IGHV3-48, Immunoglobulin heavy variable 3-48 in Homo sapiens

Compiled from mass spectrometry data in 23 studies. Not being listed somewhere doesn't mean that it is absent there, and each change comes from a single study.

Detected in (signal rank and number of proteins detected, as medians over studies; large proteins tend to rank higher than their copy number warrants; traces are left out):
  mural thrombus — #350 of 1700 (1 study)
  blood plasma — #210 of 470 (12 studies, middle half 130 to 260)
  blood plasma (Homo sapiens with Severe acute respiratory syndrome coronavirus 2) — #200 of 290 (1 study)
  saliva — #430 of 860 (2 studies, 250 to 600)
  nasal secretions — #580 of 1400 (1 study)
  colon submucosa/wall — #1000 of 3000 (1 study)
  cerebrospinal fluid — #770 of 1200 (1 study)
  urinary bladder — #1700 of 4600 (1 study)
  infrarenal aorta — #1400 of 2300 (1 study)
  kidney — #2300 of 6400 (1 study)
  melanoma — #3900 of 7300 (1 study)

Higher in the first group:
  urine of adult people; CKD stage 3 vs healthy controls: 4.3x (n=6)
  urine of adult people; CKD stage 5 vs healthy controls: 5.3x (n=6)
  urine of adult people; CKD stage 5 vs CKD stage 1: 3.7x (n=9)

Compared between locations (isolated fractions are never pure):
  Homo sapiens ascites; EV-rich SEC fraction vs bulk protein SEC fraction: 6.3x lower (n=12)